**GFAP, Glial fibrillary acidic protein, Macaca mulatta**

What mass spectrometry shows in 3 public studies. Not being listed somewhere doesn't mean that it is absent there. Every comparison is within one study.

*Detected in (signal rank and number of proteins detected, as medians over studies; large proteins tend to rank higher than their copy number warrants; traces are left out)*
hippocampus [#5 of 5800 (1 study)]
frontal pole [#18 of 6000 (1 study)]
superior temporal gyrus [#28 of 6000 (1 study)]
supramarginal gyrus [#32 of 6200 (1 study)]
dorsolateral prefrontal cortex [#20 of 1100 (1 study)]
primary visual cortex [#47 of 1200 (1 study)]
entorhinal cortex [#49 of 1300 (1 study)]
skeletal muscle [#590 of 2000 (1 study)]
carotid artery [#1200 of 4500 (1 study)]
pituitary gland [#2100 of 7200 (1 study)]
fallopian tube [#4100 of 6400 (1 study)]

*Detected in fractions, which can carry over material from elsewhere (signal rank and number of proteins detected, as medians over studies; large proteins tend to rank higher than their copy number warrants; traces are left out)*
prefrontal cortex, heat-stable fraction [#18 of 1200 (1 study)]